Fluorescence-sorted dopaminergic versus unsorted synaptosomes from mouse striatum

Dopaminergic neurons of the midbrain send dense axonal projections to the striatum. Mice expressing Cre recombinase from the dopamine transporter locus were given a Cre-dependent green fluorescent reporter, so that dopaminergic terminals in the striatum became fluorescent. Striatal synaptosomes were prepared and the fluorescent particles were isolated by fluorescence-activated sorting. These were compared with unsorted singlet synaptosomes from the same preparations.

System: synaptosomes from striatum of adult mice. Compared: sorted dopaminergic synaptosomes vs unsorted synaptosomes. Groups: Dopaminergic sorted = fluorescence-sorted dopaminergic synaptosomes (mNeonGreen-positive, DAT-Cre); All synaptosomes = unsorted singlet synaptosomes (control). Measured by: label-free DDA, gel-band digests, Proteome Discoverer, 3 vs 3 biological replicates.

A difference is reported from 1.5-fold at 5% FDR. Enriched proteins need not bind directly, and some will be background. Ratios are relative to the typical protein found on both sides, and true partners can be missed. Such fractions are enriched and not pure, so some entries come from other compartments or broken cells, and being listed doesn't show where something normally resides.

Of 2508 proteins compared, 4 were enriched.

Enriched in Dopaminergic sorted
symbol	description	fold_change	replicates_agreeing
Th	Tyrosine 3-monooxygenase	4.9×	3/3
Ddc	Aromatic-L-amino-acid decarboxylase	3.8×	3/3
Slc18a2	Synaptic vesicular amine transporter	3.7×	3/3
Slc6a3	Sodium-dependent dopamine transporter	2.9×	3/3

The proteins that rise with sorting include the dopamine-handling machinery. Tyrosine hydroxylase (Th) and aromatic L-amino-acid decarboxylase (Ddc) synthesize dopamine, the vesicular monoamine transporter VMAT2 (Slc18a2) loads it into vesicles, and the dopamine transporter (Slc6a3) takes it back up. The sorted particles are therefore enriched for dopaminergic terminals. They stay partly attached to partner synapses, which may help explain why the enrichment is only a few-fold.